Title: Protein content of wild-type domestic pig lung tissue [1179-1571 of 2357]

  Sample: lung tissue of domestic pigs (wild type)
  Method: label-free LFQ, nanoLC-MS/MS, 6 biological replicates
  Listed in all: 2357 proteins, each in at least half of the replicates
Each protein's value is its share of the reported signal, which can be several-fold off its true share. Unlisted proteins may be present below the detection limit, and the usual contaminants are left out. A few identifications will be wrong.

rank,gene,description,share (ppm),detected_in
1179,ACADS,"short-chain specific acyl-CoA dehydrogenase, mitochondrial isoform X1",62,6/6
1180,GNAQ,Guanine nucleotide-binding protein G(q) subunit alpha,62,6/6
1181,RPL23,Large ribosomal subunit protein uL14,62,6/6
1182,LYPLA1,acyl-protein thioesterase 1,62,6/6
1183,MAN2B1,lysosomal alpha-mannosidase isoform X2,62,6/6
1184,IARS1,"isoleucine--tRNA ligase, cytoplasmic isoform X1",62,6/6
1185,NDUFA10,"NADH dehydrogenase [ubiquinone] 1 alpha subcomplex subunit 10, mitochondrial",62,6/6
1186,PFDN2,prefoldin subunit 2,62,6/6
1187,MMP9,matrix metalloproteinase-9 precursor,61,6/6
1188,HNRNPH2,heterogeneous nuclear ribonucleoprotein H2,61,6/6
1189,GFUS,GDP-L-fucose synthase isoform X1,61,6/6
1190,EIF5,eukaryotic translation initiation factor 5,61,6/6
1191,ENAH,protein enabled homolog isoform X20,61,6/6
1192,ECI1,"enoyl-CoA delta isomerase 1, mitochondrial",61,6/6
1193,ATP1B1,Sodium/potassium-transporting ATPase subunit beta-1,61,6/6
1194,PDCD5,programmed cell death protein 5,61,6/6
1195,SEC22B,vesicle-trafficking protein SEC22b,61,6/6
1196,EIF3G,eukaryotic translation initiation factor 3 subunit G,61,6/6
1197,SSR4,translocon-associated protein subunit delta isoform X2,61,6/6
1198,FKBP9,peptidyl-prolyl cis-trans isomerase FKBP9 precursor,61,6/6
1199,VPS26A,vacuolar protein sorting-associated protein 26A isoform X3,61,6/6
1200,CSNK2B,Casein kinase II subunit beta,61,6/6
1201,RPL10A,60S ribosomal protein L10a isoform X1,61,5/6
1202,JCAD,junctional protein associated with coronary artery disease isoform X1,61,6/6
1203,LOC102162486,putative RNA-binding protein Luc7-like 2 isoform X8,60,6/6
1204,TMOD1,tropomodulin-1,60,6/6
1205,CARHSP1,calcium-regulated heat-stable protein 1,60,6/6
1206,EPB41,protein 4.1 isoform X1,60,6/6
1207,VTN,Vitronectin,60,6/6
1208,FUBP3,far upstream element-binding protein 3 isoform X6,60,6/6
1209,NUP93,nuclear pore complex protein Nup93,60,6/6
1210,LRPAP1,alpha-2-macroglobulin receptor-associated protein precursor,60,6/6
1211,THY1,thy-1 membrane glycoprotein isoform X1,60,5/6
1212,IGBP1,immunoglobulin-binding protein 1,60,6/6
1213,FLII,protein flightless-1 homolog isoform X1,60,6/6
1214,COLGALT1,procollagen galactosyltransferase 1,59,6/6
1215,BLVRA,biliverdin reductase A,59,6/6
1216,EIF4E,eukaryotic translation initiation factor 4E isoform X2,59,6/6
1217,PPP3CA,serine/threonine-protein phosphatase 2B catalytic subunit alpha isoform isoform X4,59,6/6
1218,RPS10,40S ribosomal protein S10 isoform X1,58,6/6
1219,CHI3L1,Chitinase-3-like protein 1,58,5/6
1220,GMPR2,GMP reductase 2 isoform X1,58,6/6
1221,PRPF8,pre-mRNA-processing-splicing factor 8,58,6/6
1222,NCKAP1,nck-associated protein 1 isoform X3,58,6/6
1223,LSM8,"LSM8 homolog, U6 small nuclear RNA associated",58,6/6
1224,CPNE1,copine-1,58,6/6
1225,COPS2,COP9 signalosome complex subunit 2,58,6/6
1226,NHERF1,Na(+)/H(+) exchange regulatory cofactor NHE-RF1,58,6/6
1227,SART3,squamous cell carcinoma antigen recognized by T-cells 3 isoform X2,57,6/6
1228,CASKIN2,caskin-2,57,6/6
1229,SDCBP,syntenin-1 isoform X4,57,6/6
1230,RPL23A,60S ribosomal protein L23a,57,5/6
1231,TMPO,thymopoietin,57,4/6
1232,ACTL6A,actin-like protein 6A isoform X1,57,6/6
1233,LYN,tyrosine-protein kinase Lyn isoform X1,57,5/6
1234,SRSF10,serine/arginine-rich splicing factor 10 isoform X5,56,6/6
1235,PSMD12,26S proteasome non-ATPase regulatory subunit 12,56,6/6
1236,SCPEP1,retinoid-inducible serine carboxypeptidase,56,6/6
1237,PITPNA,phosphatidylinositol transfer protein alpha isoform isoform X3,56,6/6
1238,MRC2,C-type mannose receptor 2,56,6/6
1239,SNRPA,U1 small nuclear ribonucleoprotein A,56,6/6
1240,DHDH,"Trans-1,2-dihydrobenzene-1,2-diol dehydrogenase",56,6/6
1241,TRIM25,E3 ubiquitin/ISG15 ligase TRIM25,56,6/6
1242,RIDA,ribonuclease UK114,56,6/6
1243,PURB,transcriptional activator protein Pur-beta,55,6/6
1244,MBNL1,muscleblind-like protein 1 isoform X13,55,6/6
1245,CMAS,N-acylneuraminate cytidylyltransferase,55,6/6
1246,CELF2,CUGBP Elav-like family member 2 isoform X3,55,6/6
1247,KRAS,GTPase KRas isoform X2,55,6/6
1248,PFN2,profilin-2 isoform X2,55,6/6
1249,PDCD10,programmed cell death protein 10 isoform X1,55,6/6
1250,GNG12,guanine nucleotide-binding protein G(I)/G(S)/G(O) subunit gamma-12 isoform X1,55,4/6
1251,FARSA,phenylalanine--tRNA ligase alpha subunit isoform X2,54,6/6
1252,EMD,emerin isoform X2,54,5/6
1253,TCERG1,transcription elongation regulator 1,54,6/6
1254,AK2,"adenylate kinase 2, mitochondrial isoform X2",54,6/6
1255,ALDH4A1,"delta-1-pyrroline-5-carboxylate dehydrogenase, mitochondrial",54,6/6
1256,BZW1,basic leucine zipper and W2 domain-containing protein 1 isoform X1,54,6/6
1257,PDAP1,28 kDa heat- and acid-stable phosphoprotein,53,6/6
1258,SUCLA2,succinate--CoA ligase,53,6/6
1259,RAB5C,ras-related protein Rab-5C,53,6/6
1260,NUDT5,ADP-sugar pyrophosphatase isoform X1,53,6/6
1261,MYADM,myeloid-associated differentiation marker,53,5/6
1262,ASPA,Aspartoacylase,52,6/6
1263,CBX1,chromobox protein homolog 1 isoform X2,52,6/6
1264,TRIOBP,TRIO and F-actin-binding protein isoform X1,52,6/6
1265,RBM25,RNA-binding protein 25 isoform X1,52,6/6
1266,SBDS,ribosome maturation protein SBDS,52,6/6
1267,WDR5,WD repeat-containing protein 5,52,6/6
1268,SMU1,WD40 repeat-containing protein SMU1,52,6/6
1269,TNPO1,transportin-1 isoform X2,52,6/6
1270,STK24,serine/threonine-protein kinase 24 isoform X2,52,6/6
1271,DCTN3,Dynactin subunit 3,52,6/6
1272,STRN,striatin isoform X2,52,6/6
1273,LOC100736951,15 kDa protein B-like,52,6/6
1274,RAI14,ankycorbin,51,6/6
1275,ALDH16A1,aldehyde dehydrogenase family 16 member A1 isoform X10,51,6/6
1276,ASPH,aspartyl/asparaginyl beta-hydroxylase isoform X1,51,6/6
1277,APOE,Apolipoprotein E,51,6/6
1278,CREG1,protein CREG1 isoform X3,51,6/6
1279,RPS15A,40S ribosomal protein S15a isoform X1,51,6/6
1280,ADPRS,poly(ADP-ribose) glycohydrolase ARH3,51,6/6
1281,HSD17B14,17-beta-hydroxysteroid dehydrogenase 14,51,6/6
1282,BCAT2,"branched-chain-amino-acid aminotransferase, mitochondrial isoform X6",50,6/6
1283,RCN1,reticulocalbin-1,50,6/6
1284,BPNT1,"3(2),5-bisphosphate nucleotidase 1 isoform X4",50,6/6
1285,LSM3,U6 snRNA-associated Sm-like protein LSm3 isoform X1,50,6/6
1286,PURA,transcriptional activator protein Pur-alpha,50,6/6
1287,FLOT2,flotillin-2 isoform X5,50,6/6
1288,ALDH3B1,aldehyde dehydrogenase family 3 member B1 isoform X1,50,5/6
1289,TPD52L2,tumor protein D54 isoform X4,50,6/6
1290,UQCRB,ubiquinol-cytochrome c reductase binding protein,50,6/6
1291,H2AC1,histone H2A type 1-A,50,6/6
1292,CCAR1,cell division cycle and apoptosis regulator protein 1 isoform X4,50,6/6
1293,CDK5RAP3,CDK5 regulatory subunit-associated protein 3,50,6/6
1294,THYN1,thymocyte nuclear protein 1 isoform X2,50,6/6
1295,ALAD,delta-aminolevulinic acid dehydratase,50,6/6
1296,ETF1,eukaryotic peptide chain release factor subunit 1 isoform X2,50,6/6
1297,FXR1,fragile X mental retardation syndrome-related protein 1 isoform X8,49,6/6
1298,HMOX1,Heme oxygenase 1,49,6/6
1299,EIF5B,eukaryotic translation initiation factor 5B isoform X2,49,6/6
1300,TRMT112,multifunctional methyltransferase subunit TRM112-like protein,49,6/6
1301,CYC1,"cytochrome c1, heme protein, mitochondrial",49,6/6
1302,HGS,hepatocyte growth factor-regulated tyrosine kinase substrate isoform X4,49,6/6
1303,ARFIP1,arfaptin-1 isoform X3,49,6/6
1304,EPPK1,epiplakin,49,6/6
1305,NT5C2,cytosolic purine 5-nucleotidase,49,6/6
1306,PTPN11,tyrosine-protein phosphatase non-receptor type 11 isoform X4,49,6/6
1307,UCHL3,Ubiquitin carboxyl-terminal hydrolase isozyme L3,49,6/6
1308,SON,protein SON isoform X2,49,6/6
1309,CST3,cystatin-C precursor,48,6/6
1310,VBP1,prefoldin subunit 3 isoform X1,48,6/6
1311,COL3A1,collagen alpha-1(III) chain precursor,48,6/6
1312,NDUFB10,NADH dehydrogenase [ubiquinone] 1 beta subcomplex subunit 10,48,6/6
1313,ADIPOQ,adiponectin precursor,48,6/6
1314,FSTL1,follistatin-related protein 1 isoform X1,48,6/6
1315,CSTF2,cleavage stimulation factor subunit 2 isoform X2,48,6/6
1316,RAB10,ras-related protein Rab-10,48,6/6
1317,CYFIP2,cytoplasmic FMR1-interacting protein 2 isoform X2,48,6/6
1318,CTBP2,C-terminal-binding protein 2 isoform X1,48,6/6
1319,XRCC5,X-ray repair cross-complementing protein 5 isoform X3,48,6/6
1320,NUP98,nuclear pore complex protein Nup98-Nup96,48,6/6
1321,YBX3,Y-box-binding protein 3 isoform X1,48,6/6
1322,NDUFA4,cytochrome c oxidase subunit NDUFA4,48,6/6
1323,PDCD4,programmed cell death protein 4,48,6/6
1324,NDUFA8,NADH dehydrogenase [ubiquinone] 1 alpha subcomplex subunit 8,47,6/6
1325,ITPA,inosine triphosphate pyrophosphatase isoform X1,47,6/6
1326,PDE5A,"cGMP-specific 3,5-cyclic phosphodiesterase isoform X6",47,6/6
1327,S100A13,protein S100-A13 isoform X2,47,4/6
1328,DNAJC3,dnaJ homolog subfamily C member 3 precursor,47,6/6
1329,ENSA,Alpha-endosulfine,47,6/6
1330,SCFD1,sec1 family domain-containing protein 1 isoform X4,47,6/6
1331,HIP1R,huntingtin-interacting protein 1-related protein,47,6/6
1332,SNRPF,small nuclear ribonucleoprotein F,47,6/6
1333,BPGM,bisphosphoglycerate mutase,47,6/6
1334,DYSF,dysferlin,47,5/6
1335,SERPINF2,alpha-2-antiplasmin,47,6/6
1336,SLC25A11,mitochondrial 2-oxoglutarate/malate carrier protein isoform X1,46,4/6
1337,FHOD1,FH1/FH2 domain-containing protein 1 isoform X4,46,6/6
1338,APOC3,Apolipoprotein C-III,46,6/6
1339,AAMDC,mth938 domain-containing protein,46,6/6
1340,AGR2,anterior gradient protein 2 homolog isoform X1,46,6/6
1341,EPS15L1,epidermal growth factor receptor substrate 15-like 1 isoform X16,46,6/6
1342,ABI1,abl interactor 1 isoform X13,46,6/6
1343,PAPSS1,bifunctional 3-phosphoadenosine 5-phosphosulfate synthase 1 isoform X1,46,6/6
1344,AGFG1,arf-GAP domain and FG repeat-containing protein 1 isoform X12,46,6/6
1345,NAGK,N-acetyl-D-glucosamine kinase isoform X1,46,6/6
1346,CLEC14A,C-type lectin domain family 14 member A,46,5/6
1347,SORBS1,sorbin and SH3 domain-containing protein 1 isoform X43,46,6/6
1348,LSM7,U6 snRNA-associated Sm-like protein LSm7,46,6/6
1349,RPA1,replication protein A 70 kDa DNA-binding subunit,46,6/6
1350,RTN4,reticulon-4 isoform X6,46,6/6
1351,MAT2B,methionine adenosyltransferase 2 subunit beta,46,6/6
1352,SUPT5H,transcription elongation factor SPT5,46,6/6
1353,SRSF9,serine/arginine-rich splicing factor 9,46,6/6
1354,EPN2,epsin-2 isoform X3,45,6/6
1355,POR,NADPH--cytochrome P450 reductase,45,5/6
1356,OXSR1,Serine/threonine-protein kinase OSR1,45,6/6
1357,CA8,carbonic anhydrase-related protein,45,6/6
1358,OLFML3,olfactomedin-like protein 3 isoform X2,45,6/6
1359,LGMN,legumain,45,6/6
1360,VAPB,Vesicle-associated membrane protein-associated protein B,45,6/6
1361,CSDE1,cold shock domain-containing protein E1 isoform X4,45,6/6
1362,DHRS4,Dehydrogenase/reductase SDR family member 4,45,6/6
1363,NDUFS2,"NADH dehydrogenase [ubiquinone] iron-sulfur protein 2, mitochondrial isoform X2",45,6/6
1364,G3BP2,ras GTPase-activating protein-binding protein 2 isoform X1,45,6/6
1365,COX7A2,"cytochrome c oxidase subunit 7A2, mitochondrial",45,6/6
1366,EIF3J,eukaryotic translation initiation factor 3 subunit J,45,6/6
1367,TXNDC12,thioredoxin domain-containing protein 12,45,6/6
1368,SRM,spermidine synthase isoform X2,45,6/6
1369,RAB5B,ras-related protein Rab-5B,45,6/6
1370,IPO7,importin-7 isoform X1,45,6/6
1371,STOML2,"stomatin-like protein 2, mitochondrial",44,6/6
1372,PCBD1,pterin-4-alpha-carbinolamine dehydratase,44,6/6
1373,PDPK1,3-phosphoinositide-dependent protein kinase 1,44,4/6
1374,MRI1,methylthioribose-1-phosphate isomerase,44,6/6
1375,DSP,desmoplakin isoform X1,44,6/6
1376,TACSTD1,Epithelial cell adhesion molecule,44,4/6
1377,RPL7A,60S ribosomal protein L7a,44,6/6
1378,RCSD1,capZ-interacting protein,44,6/6
1379,ARHGEF1,rho guanine nucleotide exchange factor 1 isoform X12,44,6/6
1380,BOLA2B,bolA-like protein 2,44,6/6
1381,PFDN6,prefoldin subunit 6,44,6/6
1382,ANP32E,acidic leucine-rich nuclear phosphoprotein 32 family member E isoform X2,44,6/6
1383,FECH,"ferrochelatase, mitochondrial isoform X1",44,6/6
1384,ADK,adenosine kinase isoform X1,44,6/6
1385,LOC100738684,malignant T-cell-amplified sequence 1,44,6/6
1386,DCTN4,dynactin subunit 4,44,6/6
1387,PTGS1,prostaglandin G/H synthase 1,44,6/6
1388,NCOA5,nuclear receptor coactivator 5 isoform X2,43,6/6
1389,PODXL,podocalyxin,43,6/6
1390,NSF,vesicle-fusing ATPase,43,6/6
1391,BCAS2,pre-mRNA-splicing factor SPF27,43,6/6
1392,DPP3,dipeptidyl peptidase 3 isoform X3,43,6/6
1393,GET3,,43,6/6
1394,ZNF207,BUB3-interacting and GLEBS motif-containing protein ZNF207 isoform X7,43,6/6
1395,TMED9,transmembrane emp24 domain-containing protein 9,43,5/6
1396,MARS1,"methionine--tRNA ligase, cytoplasmic isoform X2",42,6/6
1397,COBLL1,cordon-bleu protein-like 1 isoform X11,42,6/6
1398,MAPK14,mitogen-activated protein kinase 14 isoform X1,42,6/6
1399,DPY30,protein dpy-30 homolog isoform X1,42,6/6
1400,PSMD7,26S proteasome non-ATPase regulatory subunit 7,42,6/6
1401,RBBP7,histone-binding protein RBBP7 isoform X3,42,6/6
1402,FBL,rRNA 2-O-methyltransferase fibrillarin,42,6/6
1403,PFDN5,prefoldin subunit 5,42,6/6
1404,PFDN1,prefoldin subunit 1,42,6/6
1405,RPL27A,60S ribosomal protein L27a,42,5/6
1406,S100B,protein S100-B,42,5/6
1407,GMPS,GMP synthase [glutamine-hydrolyzing] isoform X3,42,6/6
1408,NSUN2,tRNA (cytosine(34)-C(5))-methyltransferase isoform X2,42,6/6
1409,CHMP4B,charged multivesicular body protein 4b,42,6/6
1410,SNAP23,synaptosomal-associated protein 23 isoform X2,42,4/6
1411,RNPS1,RNA-binding protein with serine-rich domain 1 isoform X2,42,6/6
1412,NDUFV2,"NADH dehydrogenase [ubiquinone] flavoprotein 2, mitochondrial",42,6/6
1413,UNC45A,protein unc-45 homolog A isoform X2,42,6/6
1414,CHMP5,charged multivesicular body protein 5,42,6/6
1415,CAPS,calcyphosin isoform X1,42,6/6
1416,SYAP1,synapse-associated protein 1 isoform 1,42,6/6
1417,NDUFA6,NADH dehydrogenase [ubiquinone] 1 alpha subcomplex subunit 6,41,6/6
1418,RANBP3,ran-binding protein 3 isoform X13,41,6/6
1419,NAGA,alpha-N-acetylgalactosaminidase precursor,41,6/6
1420,CYB5B,cytochrome b5 type B,41,5/6
1421,RBP1,retinol-binding protein 1,41,6/6
1422,STXBP2,syntaxin-binding protein 2 isoform X2,41,6/6
1423,SNCG,gamma-synuclein isoform X1,41,5/6
1424,EHD3,EH domain-containing protein 3,41,6/6
1425,HSD17B12,very-long-chain 3-oxoacyl-CoA reductase isoform X1,41,4/6
1426,UBAP2L,ubiquitin-associated protein 2-like isoform X30,41,6/6
1427,WDR82,WD repeat-containing protein 82,41,6/6
1428,HEXB,Beta-hexosaminidase subunit beta,41,6/6
1429,FADD,FAS-associated death domain protein,41,6/6
1430,ATP5MF,"ATP synthase F(0) complex subunit f, mitochondrial",41,5/6
1431,ACP6,lysophosphatidic acid phosphatase type 6,41,6/6
1432,NAXE,NAD(P)H-hydrate epimerase,41,6/6
1433,F13A1,coagulation factor XIII A chain,41,6/6
1434,MLEC,malectin,41,5/6
1435,SFTPA1,pulmonary surfactant-associated protein A precursor,40,6/6
1436,ASPN,asporin isoform X1,40,6/6
1437,EIF1B,Eukaryotic translation initiation factor 1b,40,5/6
1438,DIS3L2,DIS3-like exonuclease 2 isoform X2,40,3/6
1439,TPD52,tumor protein D52,40,6/6
1440,SNTB2,beta-2-syntrophin,40,6/6
1441,LOC110259265,182 kDa tankyrase-1-binding protein-like,40,6/6
1442,ESYT2,extended synaptotagmin-2 isoform X3,40,5/6
1443,GNPDA2,glucosamine-6-phosphate isomerase 2 isoform X1,39,6/6
1444,LUC7L3,luc7-like protein 3 isoform X6,39,6/6
1445,PNN,pinin,39,6/6
1446,TBL1X,F-box-like/WD repeat-containing protein TBL1X isoform X2,39,6/6
1447,METAP2,methionine aminopeptidase 2 isoform X2,39,6/6
1448,EIF1AX,"eukaryotic translation initiation factor 1A, X-chromosomal",39,6/6
1449,GALK2,N-acetylgalactosamine kinase isoform X1,39,6/6
1450,UMPS,uridine 5-monophosphate synthase,39,6/6
1451,NUCB2,nucleobindin-2,39,6/6
1452,PRKG1,cGMP-dependent protein kinase 1,39,6/6
1453,SCRN2,secernin-2,39,6/6
1454,SKIC8,WD repeat-containing protein 61 isoform X1,39,6/6
1455,SOD3,extracellular superoxide dismutase,38,5/6
1456,VPS36,vacuolar protein-sorting-associated protein 36 isoform X1,38,6/6
1457,LOC100524873,"cytochrome b-c1 complex subunit 6, mitochondrial isoform X2",38,6/6
1458,AIMP2,aminoacyl tRNA synthase complex-interacting multifunctional protein 2 isoform 1,38,6/6
1459,AP2S1,AP-2 complex subunit sigma isoform 2,38,6/6
1460,RPE,ribulose-phosphate 3-epimerase isoform X3,38,6/6
1461,NDUFS3,"NADH dehydrogenase [ubiquinone] iron-sulfur protein 3, mitochondrial",38,6/6
1462,ACYP1,Acylphosphatase-1,38,6/6
1463,PMM2,phosphomannomutase 2 isoform X1,38,6/6
1464,MGMT,methylated-DNA--protein-cysteine methyltransferase isoform X3,38,6/6
1465,STX7,syntaxin-7,38,6/6
1466,ITGB2,Integrin beta-2,38,3/6
1467,HEXA,beta-hexosaminidase subunit alpha precursor,38,6/6
1468,ELN,elastin precursor,38,6/6
1469,EIF4G2,"eukaryotic translation initiation factor 4 gamma 2, partial",38,6/6
1470,CAB39,calcium-binding protein 39,38,6/6
1471,COPS8,COP9 signalosome complex subunit 8,38,6/6
1472,CDH13,cadherin-13 precursor,38,6/6
1473,PIGR,polymeric immunoglobulin receptor isoform X1,37,3/6
1474,CFL2,Cofilin-2,37,6/6
1475,MFAP5,microfibrillar-associated protein 5 isoform X3,37,6/6
1476,SNX12,sorting nexin-12,37,6/6
1477,MTREX,superkiller viralicidic activity 2-like 2,37,6/6
1478,ATP6V1G1,V-type proton ATPase subunit G 1,37,6/6
1479,TXLNA,alpha-taxilin,37,6/6
1480,ACSL1,long-chain-fatty-acid--CoA ligase 1 isoform X2,37,6/6
1481,APPL2,DCC-interacting protein 13-beta isoform X1,37,6/6
1482,COPS5,COP9 signalosome complex subunit 5,37,6/6
1483,GBA1,Lysosomal acid glucosylceramidase,37,6/6
1484,RPS6,40S ribosomal protein S6 isoform X1,37,6/6
1485,MARCKSL1,MARCKS-related protein,37,6/6
1486,HDGFL2,hepatoma-derived growth factor-related protein 2 isoform X2,36,6/6
1487,AP2M1,AP-2 complex subunit mu isoform X1,36,6/6
1488,PEX19,peroxisomal biogenesis factor 19 isoform X2,36,6/6
1489,GATAD2B,transcriptional repressor p66-beta isoform X2,36,6/6
1490,DNM1L,dynamin-1-like protein isoform X8,36,6/6
1491,BRK1,protein BRICK1,36,6/6
1492,RPL17,60S ribosomal protein L17 isoform X1,36,6/6
1493,PPIL1,peptidyl-prolyl cis-trans isomerase-like 1,36,6/6
1494,KLC1,kinesin light chain 1 isoform X9,36,6/6
1495,GUK1,guanylate kinase isoform X3,36,6/6
1496,SEC23IP,SEC23-interacting protein,36,6/6
1497,ENG,Endoglin,36,5/6
1498,WASF2,wiskott-Aldrich syndrome protein family member 2 isoform X1,36,6/6
1499,PLPBP,proline synthase co-transcribed bacterial homolog protein isoform X1,36,6/6
1500,LOC110262272,40S ribosomal protein S27-like,36,5/6
1501,SF3B5,splicing factor 3B subunit 5,35,5/6
1502,UBE2M,NEDD8-conjugating enzyme Ubc12,35,6/6
1503,CD177,CD177 antigen,35,5/6
1504,EFEMP2,EGF-containing fibulin-like extracellular matrix protein 2,35,6/6
1505,TUBA4A,tubulin alpha-4A chain,35,6/6
1506,S100A16,protein S100-A16 isoform X1,35,6/6
1507,PYCR3,pyrroline-5-carboxylate reductase 3,35,6/6
1508,EIF2S2,eukaryotic translation initiation factor 2 subunit 2,35,6/6
1509,HUWE1,E3 ubiquitin-protein ligase HUWE1 isoform X8,35,6/6
1510,SERBP1,plasminogen activator inhibitor 1 RNA-binding protein isoform X4,35,6/6
1511,BTF3L4,transcription factor BTF3 homolog 4 isoform X2,35,6/6
1512,GPX7,glutathione peroxidase 7,35,6/6
1513,GPX4,Phospholipid hydroperoxide glutathione peroxidase,35,6/6
1514,YES1,tyrosine-protein kinase Yes,35,5/6
1515,ETFDH,"electron transfer flavoprotein-ubiquinone oxidoreductase, mitochondrial isoform X1",35,6/6
1516,GNAI3,guanine nucleotide-binding protein G(k) subunit alpha isoform X1,35,5/6
1517,GLG1,Golgi apparatus protein 1,35,6/6
1518,GPS1,COP9 signalosome complex subunit 1 isoform X1,35,6/6
1519,NDUFA9,"NADH dehydrogenase [ubiquinone] 1 alpha subcomplex subunit 9, mitochondrial",35,6/6
1520,CPM,carboxypeptidase M,35,5/6
1521,SHMT2,"serine hydroxymethyltransferase, mitochondrial",35,6/6
1522,PPP2R5A,serine/threonine-protein phosphatase 2A 56 kDa regulatory subunit alpha isoform,35,6/6
1523,RBX1,E3 ubiquitin-protein ligase RBX1 isoform X2,35,6/6
1524,MOBKL3,mps one binder kinase activator-like 3,35,6/6
1525,SUMO1,Small ubiquitin-related modifier 1,35,6/6
1526,SAP18,histone deacetylase complex subunit SAP18,35,6/6
1527,RBPMS,RNA-binding protein with multiple splicing isoform X10,35,6/6
1528,CPI17,Protein phosphatase 1 regulatory subunit 14A,35,6/6
1529,RPL13,60S ribosomal protein L13,34,3/6
1530,DNAJB1,dnaJ homolog subfamily B member 1,34,6/6
1531,MYO6,unconventional myosin-VI isoform X4,34,5/6
1532,PLS1,plastin-1,34,6/6
1533,RAP1A,ras-related protein Rap-1A isoform X1,34,6/6
1534,PALM,Paralemmin-1,34,6/6
1535,MAGOH,protein mago nashi homolog,34,6/6
1536,SYNPO2,synaptopodin-2 isoform X2,34,6/6
1537,TIAL1,nucleolysin TIAR isoform X5,34,6/6
1538,TXNRD1,"thioredoxin reductase 1, cytoplasmic",34,6/6
1539,DNAJC8,dnaJ homolog subfamily C member 8 isoform X2,34,5/6
1540,PDS5B,sister chromatid cohesion protein PDS5 homolog B isoform X7,34,3/6
1541,UROD,uroporphyrinogen decarboxylase,34,6/6
1542,FMO2,dimethylaniline monooxygenase,34,5/6
1543,AQP1,Aquaporin-1,34,3/6
1544,RPL10,Large ribosomal subunit protein uL16,34,6/6
1545,DUSP3,dual specificity protein phosphatase 3,34,6/6
1546,GSTK1,glutathione S-transferase kappa 1,33,6/6
1547,COPS3,COP9 signalosome complex subunit 3,33,6/6
1548,FAM98B,protein FAM98B,33,6/6
1549,UAP1L1,UDP-N-acetylhexosamine pyrophosphorylase-like protein 1,33,6/6
1550,MAPRE2,microtubule-associated protein RP/EB family member 2 isoform X3,33,6/6
1551,GMFB,glia maturation factor beta,33,6/6
1552,SIRT2,NAD-dependent protein deacetylase sirtuin-2 isoform X1,33,6/6
1553,CSRP2,cysteine and glycine-rich protein 2 isoform X2,33,6/6
1554,PCOLCE,procollagen C-endopeptidase enhancer 1,33,6/6
1555,ITGA5,integrin alpha-5,33,6/6
1556,GNS,N-acetylglucosamine-6-sulfatase,33,6/6
1557,CGN,cingulin,33,6/6
1558,RANGAP1,ran GTPase-activating protein 1,33,6/6
1559,MACROD1,ADP-ribose glycohydrolase MACROD1,33,6/6
1560,OSGEP,probable tRNA N6-adenosine threonylcarbamoyltransferase isoform X1,33,6/6
1561,CHERP,calcium homeostasis endoplasmic reticulum protein isoform X2,33,6/6
1562,LAMP2,lysosome-associated membrane glycoprotein 2 isoform 1 precursor,33,4/6
1563,CLIC2,chloride intracellular channel protein 2,32,6/6
1564,CDH1,cadherin-1 precursor,32,6/6
1565,CTSL,Procathepsin L,32,6/6
1566,LLGL2,lethal(2) giant larvae protein homolog 2,32,6/6
1567,LGALS13,galactoside-binding soluble lectin 13,32,5/6
1568,LIMA1,LIM domain and actin-binding protein 1,32,6/6
1569,PDHX,"pyruvate dehydrogenase protein X component, mitochondrial",32,6/6
1570,DDX46,probable ATP-dependent RNA helicase DDX46 isoform X1,32,6/6
1571,ATE1,arginyl-tRNA--protein transferase 1 isoform X13,32,4/6